## NADH-cytochrome b5 reductase 1 (cbr1) in Schizosaccharomyces pombe

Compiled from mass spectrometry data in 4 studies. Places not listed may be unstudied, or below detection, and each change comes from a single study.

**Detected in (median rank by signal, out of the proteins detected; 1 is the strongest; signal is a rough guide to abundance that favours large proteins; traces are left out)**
  cultured cells [no. 470 of 2400 (3 studies, 390 to 590)]

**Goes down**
  Schizosaccharomyces pombe whole-cell lysates | phosphate-free medium for 12 h vs before starvation | 1.3×
  Schizosaccharomyces pombe whole-cell lysates | phosphate-free medium for 24 h vs before starvation | 1.7×